Title: Solanum lycopersicum LOC101256971 (Alpha-glucosidase)

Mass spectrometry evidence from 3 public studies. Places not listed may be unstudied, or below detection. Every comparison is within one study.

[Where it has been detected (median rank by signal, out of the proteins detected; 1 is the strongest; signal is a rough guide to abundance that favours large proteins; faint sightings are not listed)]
• leaf [no. 120 of 2100 (1 study)]
• stamen [no. 170 of 2100 (1 study)]

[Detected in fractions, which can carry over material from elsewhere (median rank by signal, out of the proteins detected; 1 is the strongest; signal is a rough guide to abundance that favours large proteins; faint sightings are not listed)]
• leaf, apoplast [no. 140 of 520 (1 study)]